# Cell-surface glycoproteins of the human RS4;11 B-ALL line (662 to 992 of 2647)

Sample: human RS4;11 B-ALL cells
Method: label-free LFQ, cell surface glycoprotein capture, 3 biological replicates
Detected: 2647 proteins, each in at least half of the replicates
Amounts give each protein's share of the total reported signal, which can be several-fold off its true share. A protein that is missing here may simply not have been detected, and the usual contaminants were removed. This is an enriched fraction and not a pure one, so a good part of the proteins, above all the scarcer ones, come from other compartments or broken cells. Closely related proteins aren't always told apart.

RAP1A (Ras-related protein Rap-1A): 0.017%; ADGRA3 (Adhesion G protein-coupled receptor A3): 0.017%; SMAGP (Small cell adhesion glycoprotein): 0.017%; DERL1 (Derlin-1): 0.017%; NDUFV1 (NADH dehydrogenase [ubiquinone] flavoprotein 1, mitochondrial): 0.017%; SDHA (Succinate dehydrogenase [ubiquinone] flavoprotein subunit, mitochondrial): 0.017%; GOT2 (Aspartate aminotransferase, mitochondrial): 0.017%; CTCF (Transcriptional repressor CTCF): 0.017%; SLC26A2 (Sulfate transporter): 0.017%; CS (Citrate synthase, mitochondrial): 0.017%; S1PR4 (Sphingosine 1-phosphate receptor 4): 0.017%; RPL35A (Large ribosomal subunit protein eL33): 0.017%; ACAT1 (Acetyl-CoA acetyltransferase, mitochondrial): 0.017%; CEBPZ (CCAAT/enhancer-binding protein zeta): 0.017%; COX6A1 (Cytochrome c oxidase subunit 6A1, mitochondrial): 0.017%; EIF5A/EIF5A2/EIF5AL1 (Eukaryotic translation initiation factor 5A-1): 0.017%; CD248 (Endosialin): 0.017%; DDX18 (ATP-dependent RNA helicase DDX18): 0.017%; ADCY9 (Adenylate cyclase type 9): 0.017%; RSL1D1 (Ribosomal L1 domain-containing protein 1): 0.017%.
TEX10 (Testis-expressed protein 10): 0.017%; EIF3B (Eukaryotic translation initiation factor 3 subunit B): 0.017%; EIF3D (Eukaryotic translation initiation factor 3 subunit D): 0.017%; HADH (Hydroxyacyl-coenzyme A dehydrogenase, mitochondrial): 0.017%; TLN1 (Talin-1): 0.017%; FAM171A2 (Protein FAM171A2): 0.016%; GZMA (Granzyme A): 0.016%; ATP5PO (ATP synthase peripheral stalk subunit OSCP, mitochondrial): 0.016%; HUWE1 (E3 ubiquitin-protein ligase HUWE1): 0.016%; THY1 (Thy-1 membrane glycoprotein): 0.016%; GALNT2 (Polypeptide N-acetylgalactosaminyltransferase 2): 0.016%; CLEC14A (C-type lectin domain family 14 member A): 0.016%; PES1 (Pescadillo homolog): 0.016%; ARF1/ARF3 (ADP-ribosylation factor 1): 0.016%; EIF3F (Eukaryotic translation initiation factor 3 subunit F): 0.016%; ATP2B4 (Plasma membrane calcium-transporting ATPase 4): 0.016%; PRMT1 (Protein arginine N-methyltransferase 1): 0.016%; PSMC2 (26S proteasome regulatory subunit 7): 0.016%; PPP2R1A (Serine/threonine-protein phosphatase 2A 65 kDa regulatory subunit A alpha isoform): 0.016%; TMCO1 (Calcium load-activated calcium channel): 0.016%.
TCOF1 (Treacle protein): 0.016%; SRSF3 (Serine/arginine-rich splicing factor 3): 0.016%; FLOT1 (Flotillin-1): 0.015%; MRPL15 (Large ribosomal subunit protein uL15m): 0.015%; RPL30 (Large ribosomal subunit protein eL30): 0.015%; MRPL44 (Large ribosomal subunit protein mL44): 0.015%; IMPDH2 (Inosine-5'-monophosphate dehydrogenase 2): 0.015%; THOC2 (THO complex subunit 2): 0.015%; PDIA4 (Protein disulfide-isomerase A4): 0.015%; EMILIN1 (EMILIN-1): 0.015%; SURF4 (Surfeit locus protein 4): 0.015%; ACADVL (Very long-chain specific acyl-CoA dehydrogenase, mitochondrial): 0.015%; PDHA1 (Pyruvate dehydrogenase E1 component subunit alpha, somatic form, mitochondrial): 0.015%; BDH1 (D-beta-hydroxybutyrate dehydrogenase, mitochondrial): 0.015%; EPB41L2 (Band 4.1-like protein 2): 0.015%; RUVBL2 (RuvB-like 2): 0.015%; LDHA (L-lactate dehydrogenase A chain): 0.015%; RPL36AL (Ribosomal protein eL42-like): 0.015%; ARL8B (ADP-ribosylation factor-like protein 8B): 0.015%; EMC1 (ER membrane protein complex subunit 1): 0.015%.
U2AF1 (Splicing factor U2AF 35 kDa subunit): 0.015%; TUBA1C (Tubulin alpha-1C chain): 0.015%; HDAC1 (Histone deacetylase 1): 0.015%; FLII (Protein flightless-1 homolog): 0.015%; DNAJC13 (DnaJ homolog subfamily C member 13): 0.015%; SLC25A20 (Mitochondrial carnitine/acylcarnitine carrier protein): 0.015%; ETFA (Electron transfer flavoprotein subunit alpha, mitochondrial): 0.015%; AIMP2 (Aminoacyl tRNA synthase complex-interacting multifunctional protein 2): 0.015%; PBRM1 (Protein polybromo-1): 0.015%; KRT87P (Putative keratin-87 protein): 0.015%; CHTF18 (Chromosome transmission fidelity protein 18 homolog): 0.015%; DNMT1 (DNA (cytosine-5)-methyltransferase 1): 0.014%; TUBB4A (Tubulin beta-4A chain): 0.014%; TUBB6 (Tubulin beta-6 chain): 0.014%; SLC6A6 (Sodium- and chloride-dependent taurine transporter): 0.014%; UBASH3B (Ubiquitin-associated and SH3 domain-containing protein B): 0.014%; ATP5PB (ATP synthase peripheral stalk subunit b, mitochondrial): 0.014%; ANXA2/ANXA2P2 (Annexin A2): 0.014%; ACLY (ATP-citrate synthase): 0.014%; P2RY8 (S-geranylgeranyl-glutathione receptor P2RY8): 0.014%.
LCP1 (Plastin-2): 0.014%; MCM3 (DNA replication licensing factor MCM3): 0.014%; SEPTIN9 (Septin-9): 0.014%; RPL36 (Large ribosomal subunit protein eL36): 0.014%; SND1 (Staphylococcal nuclease domain-containing protein 1): 0.014%; RFC1 (Replication factor C subunit 1): 0.014%; CD276 (CD276 antigen): 0.014%; PRKCSH (Glucosidase 2 subunit beta): 0.014%; IKZF1 (DNA-binding protein Ikaros): 0.014%; NUP85 (Nuclear pore complex protein Nup85): 0.014%; VCP (Transitional endoplasmic reticulum ATPase): 0.014%; ME2 (NAD-dependent malic enzyme, mitochondrial): 0.014%; GPX7 (Glutathione peroxidase 7): 0.014%; SMPD4 (Sphingomyelin phosphodiesterase 4): 0.014%; FLOT2 (Flotillin-2): 0.014%; MRPS5 (Small ribosomal subunit protein uS5m): 0.014%; TMED9 (Transmembrane emp24 domain-containing protein 9): 0.014%; LRRC8B (Volume-regulated anion channel subunit LRRC8B): 0.014%; HSD17B4 (Peroxisomal multifunctional enzyme type 2): 0.014%; GAR1 (H/ACA ribonucleoprotein complex subunit 1): 0.014%.
BAZ1A (Bromodomain adjacent to zinc finger domain protein 1A): 0.014%; NCKAP1L (Nck-associated protein 1-like): 0.014%; KPNA2 (Importin subunit alpha-1): 0.014%; FPGS (Folylpolyglutamate synthase, mitochondrial): 0.014%; PTCD3 (Small ribosomal subunit protein mS39): 0.014%; MYLK (Myosin light chain kinase, smooth muscle): 0.014%; TMC6 (Transmembrane channel-like protein 6): 0.014%; ESYT2 (Extended synaptotagmin-2): 0.013%; SRSF11 (Serine/arginine-rich splicing factor 11): 0.013%; TXN (Thioredoxin): 0.013%; HSPA1B/HSPA1A (Heat shock 70 kDa protein 1B): 0.013%; FARSB (Phenylalanine--tRNA ligase beta subunit): 0.013%; UGT3A2 (UDP-glucuronosyltransferase 3A2): 0.013%; FAM120A (Constitutive coactivator of PPAR-gamma-like protein 1): 0.013%; DAP3 (Small ribosomal subunit protein mS29): 0.013%; CNOT1 (CCR4-NOT transcription complex subunit 1): 0.013%; PUM3 (Pumilio homolog 3): 0.013%; ASS1 (Argininosuccinate synthase): 0.013%; DHX30 (ATP-dependent RNA helicase DHX30): 0.013%; UGGT1 (UDP-glucose:glycoprotein glucosyltransferase 1): 0.013%.
ADCY3 (Adenylate cyclase type 3): 0.013%; LDHB (L-lactate dehydrogenase B chain): 0.013%; EIF4A3 (Eukaryotic initiation factor 4A-III): 0.013%; XPO7 (Exportin-7): 0.013%; SDC1 (Syndecan-1): 0.013%; NDC1 (Nucleoporin NDC1): 0.013%; UBTF (Nucleolar transcription factor 1): 0.013%; XPOT (Exportin-T): 0.013%; HMGB1 (High mobility group protein B1): 0.013%; FERMT3 (Fermitin family homolog 3): 0.013%; CBX3 (Chromobox protein homolog 3): 0.013%; POGZ (Pogo transposable element with ZNF domain): 0.013%; GNAS (Guanine nucleotide-binding protein G(s) subunit alpha isoforms short): 0.013%; MCM2 (DNA replication licensing factor MCM2): 0.013%; PMPCB (Mitochondrial-processing peptidase subunit beta): 0.013%; STEAP3 (Metalloreductase STEAP3): 0.013%; MRPL4 (Large ribosomal subunit protein uL4m): 0.013%; ATM (Serine-protein kinase ATM): 0.013%; DLD (Dihydrolipoyl dehydrogenase, mitochondrial): 0.013%; CCAR1 (Cell division cycle and apoptosis regulator protein 1): 0.013%.
KHDRBS1 (KH domain-containing, RNA-binding, signal transduction-associated protein 1): 0.013%; RPLP1 (Large ribosomal subunit protein P1): 0.012%; CORO1A (Coronin-1A): 0.012%; LILRB4 (Leukocyte immunoglobulin-like receptor subfamily B member 4): 0.012%; SUCLA2 (Succinate--CoA ligase [ADP-forming] subunit beta, mitochondrial): 0.012%; CCT7 (T-complex protein 1 subunit eta): 0.012%; CHAMP1 (Chromosome alignment-maintaining phosphoprotein 1): 0.012%; PUF60 (Poly(U)-binding-splicing factor PUF60): 0.012%; MAT2A (S-adenosylmethionine synthase isoform type-2): 0.012%; LPCAT1 (Lysophosphatidylcholine acyltransferase 1): 0.012%; GALK1 (Galactokinase): 0.012%; PTK2B (Protein-tyrosine kinase 2-beta): 0.012%; CD99L2 (CD99 antigen-like protein 2): 0.012%; SRP14 (Signal recognition particle 14 kDa protein): 0.012%; SSR4 (Translocon-associated protein subunit delta): 0.012%; TMX1 (Thioredoxin-related transmembrane protein 1): 0.012%; DDX1 (ATP-dependent RNA helicase DDX1): 0.012%; TIMM44 (Mitochondrial import inner membrane translocase subunit TIM44): 0.012%; TFAM (Transcription factor A, mitochondrial): 0.012%; CPNE3 (Copine-3): 0.012%.
FBLL1 (RNA 2'-O-methyltransferase FBLL1): 0.012%; GEMIN5 (Gem-associated protein 5): 0.012%; CHERP (Calcium homeostasis endoplasmic reticulum protein): 0.012%; POLR2B (DNA-directed RNA polymerase II subunit RPB2): 0.012%; GLS (Glutaminase kidney isoform, mitochondrial): 0.012%; SF3B2 (Splicing factor 3B subunit 2): 0.012%; ATP5MF (ATP synthase F(0) complex subunit f, mitochondrial): 0.012%; AAAS (Aladin): 0.012%; AHCY (Adenosylhomocysteinase): 0.012%; RECK (Reversion-inducing cysteine-rich protein with Kazal motifs): 0.012%; DIMT1 (Dimethyladenosine transferase): 0.012%; HNRNPDL (Heterogeneous nuclear ribonucleoprotein D-like): 0.012%; MRPS34 (Small ribosomal subunit protein mS34): 0.012%; TMEM237 (Transmembrane protein 237): 0.012%; PACC1 (Proton-activated chloride channel): 0.012%; UFL1 (E3 UFM1-protein ligase 1): 0.012%; EIF3C/EIF3CL (Eukaryotic translation initiation factor 3 subunit C): 0.012%; ALDOA (Fructose-bisphosphate aldolase A): 0.012%; TOMM40 (Mitochondrial import receptor subunit TOM40 homolog): 0.012%; DNTT (DNA nucleotidylexotransferase): 0.012%.
RAB6A/RAB6B (Ras-related protein Rab-6A): 0.012%; QARS1 (Glutamine--tRNA ligase): 0.012%; PRDX4 (Peroxiredoxin-4): 0.012%; PYGB (Glycogen phosphorylase, brain form): 0.012%; ATP11B (Phospholipid-transporting ATPase IF): 0.012%; APMAP (Adipocyte plasma membrane-associated protein): 0.012%; TRPM7 (Transient receptor potential cation channel subfamily M member 7): 0.012%; CD46 (Membrane cofactor protein): 0.012%; CLPX (ATP-dependent clpX-like chaperone, mitochondrial): 0.012%; HNRNPH2 (Heterogeneous nuclear ribonucleoprotein H2): 0.012%; MRPS9 (Small ribosomal subunit protein uS9m): 0.012%; VPREB1 (Immunoglobulin iota chain): 0.011%; ERAP2 (Endoplasmic reticulum aminopeptidase 2): 0.011%; SLC6A9 (Sodium- and chloride-dependent glycine transporter 1): 0.011%; ADAM15 (Disintegrin and metalloproteinase domain-containing protein 15): 0.011%; MRPS7 (Small ribosomal subunit protein uS7m): 0.011%; NDUFA5 (NADH dehydrogenase [ubiquinone] 1 alpha subcomplex subunit 5): 0.011%; RPS28 (Small ribosomal subunit protein eS28): 0.011%; BTN3A3 (Butyrophilin subfamily 3 member A3): 0.011%; PTDSS1 (Phosphatidylserine synthase 1): 0.011%.
SMCHD1 (Structural maintenance of chromosomes flexible hinge domain-containing protein 1): 0.011%; COX5B (Cytochrome c oxidase subunit 5B, mitochondrial): 0.011%; DDX46 (Probable ATP-dependent RNA helicase DDX46): 0.011%; MT-CO3 (Cytochrome c oxidase subunit 3): 0.011%; RAB10 (Ras-related protein Rab-10): 0.011%; RAB2A (Ras-related protein Rab-2A): 0.011%; SLC23A2 (Solute carrier family 23 member 2): 0.011%; ZNF22 (Zinc finger protein 22): 0.011%; UNC45A (Protein unc-45 homolog A): 0.011%; COPB2 (Coatomer subunit beta'): 0.011%; PRDX2 (Peroxiredoxin-2): 0.011%; SF3B6 (Splicing factor 3B subunit 6): 0.011%; RTCB (RNA-splicing ligase RtcB homolog): 0.011%; KIRREL1 (Kin of IRRE-like protein 1): 0.011%; PPP1CB (Serine/threonine-protein phosphatase PP1-beta catalytic subunit): 0.011%; MAP2K2 (Dual specificity mitogen-activated protein kinase kinase 2): 0.011%; MSN (Moesin): 0.011%; SYNE3 (Nesprin-3): 0.011%; LMNB2 (Lamin-B2): 0.011%; RB1 (Retinoblastoma-associated protein): 0.011%.
SRP68 (Signal recognition particle subunit SRP68): 0.011%; KHSRP (Far upstream element-binding protein 2): 0.011%; PNN (Pinin): 0.011%; DDX6 (Probable ATP-dependent RNA helicase DDX6): 0.011%; MACF1 (Microtubule-actin cross-linking factor 1, isoforms 1/2/3/4/5): 0.011%; USP9X (Ubiquitin carboxyl-terminal hydrolase 9X): 0.011%; TMEM165 (Putative divalent cation/proton antiporter TMEM165): 0.011%; AHSA1 (Activator of 90 kDa heat shock protein ATPase homolog 1): 0.011%; NSA2 (Ribosome biogenesis protein NSA2 homolog): 0.01%; POLRMT (DNA-directed RNA polymerase, mitochondrial): 0.01%; MRPL37 (Large ribosomal subunit protein mL37): 0.01%; NOTCH3 (Neurogenic locus notch homolog protein 3): 0.01%; NOP53 (Ribosome biogenesis protein NOP53): 0.01%; GOLIM4 (Golgi integral membrane protein 4): 0.01%; PRP4K (Serine/threonine-protein kinase PRP4 homolog): 0.01%; NDUFA12 (NADH dehydrogenase [ubiquinone] 1 alpha subcomplex subunit 12): 0.01%; GSTP1 (Glutathione S-transferase P): 0.01%; PMPCA (Mitochondrial-processing peptidase subunit alpha): 0.01%; GALNT1 (Polypeptide N-acetylgalactosaminyltransferase 1): 0.01%; CNP (2',3'-cyclic-nucleotide 3'-phosphodiesterase): 0.01%.
JAG2 (Protein jagged-2): 0.01%; RCN2 (Reticulocalbin-2): 0.01%; NDUFA4 (Cytochrome c oxidase subunit NDUFA4): 0.01%; PCID2 (PCI domain-containing protein 2): 0.01%; NAP1L1 (Nucleosome assembly protein 1-like 1): 0.01%; TXNDC5 (Thioredoxin domain-containing protein 5): 0.01%; ARF4 (ADP-ribosylation factor 4): 0.01%; MYL12A/MYL12B (Myosin regulatory light chain 12A): 0.01%; BCLAF1 (Bcl-2-associated transcription factor 1): 0.01%; NCAPH (Condensin complex subunit 2): 0.01%; NME1 (Nucleoside diphosphate kinase A): 0.0099%; COLGALT1 (Procollagen galactosyltransferase 1): 0.0099%; TTN (Titin): 0.0099%; AASS (Alpha-aminoadipic semialdehyde synthase, mitochondrial): 0.0098%; EEF1D (Elongation factor 1-delta): 0.0098%; VWA8 (von Willebrand factor A domain-containing protein 8): 0.0098%; NDUFA13 (NADH dehydrogenase [ubiquinone] 1 alpha subcomplex subunit 13): 0.0098%; RPS27L (Ribosomal protein eS27-like): 0.0098%; STRBP (Spermatid perinuclear RNA-binding protein): 0.0098%; FLNB (Filamin-B): 0.0098%.
JAM3 (Junctional adhesion molecule C): 0.0098%; CKAP5 (Cytoskeleton-associated protein 5): 0.0098%; PSMC1 (26S proteasome regulatory subunit 4): 0.0097%; GNL2 (Nucleolar GTP-binding protein 2): 0.0097%; MRPL38 (Large ribosomal subunit protein mL38): 0.0097%; ACTN4 (Alpha-actinin-4): 0.0097%; YWHAE (14-3-3 protein epsilon): 0.0097%; PSMC4 (26S proteasome regulatory subunit 6B): 0.0096%; TNPO1 (Transportin-1): 0.0096%; EIF3E (Eukaryotic translation initiation factor 3 subunit E): 0.0096%; MYO5A (Unconventional myosin-Va): 0.0096%; FAF2 (FAS-associated factor 2): 0.0096%; SEC16A (Protein transport protein Sec16A): 0.0096%; ACSL3 (Fatty acid CoA ligase Acsl3): 0.0095%; FGFR1 (Fibroblast growth factor receptor 1): 0.0095%; FUS (RNA-binding protein FUS): 0.0095%; P2RX7 (P2X purinoceptor 7): 0.0095%; MAN2B1 (Lysosomal alpha-mannosidase): 0.0095%; ACADSB (Short/branched chain specific acyl-CoA dehydrogenase, mitochondrial): 0.0095%; SDCBP (Syntenin-1): 0.0094%.
CDC5L (Cell division cycle 5-like protein): 0.0094%; RHOA (Transforming protein RhoA): 0.0094%; IPO7 (Importin-7): 0.0094%; BLK (Tyrosine-protein kinase Blk): 0.0094%; ANTXR1 (Anthrax toxin receptor 1): 0.0094%; PRPS1 (Ribose-phosphate pyrophosphokinase 1): 0.0093%; PSMC6 (26S proteasome regulatory subunit 10B): 0.0093%; IDH3B (Isocitrate dehydrogenase [NAD] subunit beta, mitochondrial): 0.0092%; BTK (Tyrosine-protein kinase BTK): 0.0092%; HEXB (Beta-hexosaminidase subunit beta): 0.0092%; VAV1 (Proto-oncogene vav): 0.0092%; H2AZ2/H2AZ1 (Histone H2A.V): 0.0092%; MYO1G (Unconventional myosin-Ig): 0.0092%; RAB11B/RAB11A (Ras-related protein Rab-11B): 0.0092%; CAT (Catalase): 0.0092%; SMARCD2 (SWI/SNF-related matrix-associated actin-dependent regulator of chromatin subfamily D member 2): 0.0092%; ZMYM4 (Zinc finger MYM-type protein 4): 0.0091%; NUP153 (Nuclear pore complex protein Nup153): 0.0091%; SLC25A4 (ADP/ATP translocase 1): 0.0091%; AGK (Acylglycerol kinase, mitochondrial): 0.0091%.
MRPL9 (Large ribosomal subunit protein bL9m): 0.0091%; MRPL13 (Large ribosomal subunit protein uL13m): 0.0091%; EIF3I (Eukaryotic translation initiation factor 3 subunit I): 0.009%; CCDC47 (PAT complex subunit CCDC47): 0.009%; TRIM25 (E3 ubiquitin/ISG15 ligase TRIM25): 0.009%; MRPS35 (Small ribosomal subunit protein mS35): 0.009%; ATL3 (Atlastin-3): 0.0089%; NIPSNAP2 (Protein NipSnap homolog 2): 0.0089%; ITGAV (Integrin alpha-V): 0.0089%; EIF3L (Eukaryotic translation initiation factor 3 subunit L): 0.0089%; UQCRFS1/UQCRFS1P1 (Cytochrome b-c1 complex subunit Rieske, mitochondrial): 0.0089%; CYB5R3 (NADH-cytochrome b5 reductase 3): 0.0088%; AKAP8L (A-kinase anchor protein 8-like): 0.0088%; PRMT5 (Protein arginine N-methyltransferase 5): 0.0088%; HDAC2 (Histone deacetylase 2): 0.0088%; RIF1 (Telomere-associated protein RIF1): 0.0087%; DDX19A (ATP-dependent RNA helicase DDX19A): 0.0087%; BUB3 (Mitotic checkpoint protein BUB3): 0.0087%; PSMC3 (26S proteasome regulatory subunit 6A): 0.0086%; SPTBN2 (Spectrin beta chain, non-erythrocytic 2): 0.0086%.
CLIC1 (Chloride intracellular channel protein 1): 0.0086%; HSP90AB2P (Putative heat shock protein HSP 90-beta 2): 0.0086%; TSPO (Translocator protein): 0.0086%; XPO5 (Exportin-5): 0.0086%; JAK1 (Tyrosine-protein kinase JAK1): 0.0086%; TSPAN9 (Tetraspanin-9): 0.0086%; FZD1 (Frizzled-1): 0.0085%; UBR4 (E3 ubiquitin-protein ligase UBR4): 0.0085%; EMD (Emerin): 0.0085%; GLYR1 (Cytokine-like nuclear factor N-PAC): 0.0085%; MAGT1 (Dolichyl-diphosphooligosaccharide--protein glycosyltransferase subunit MAGT1): 0.0085%.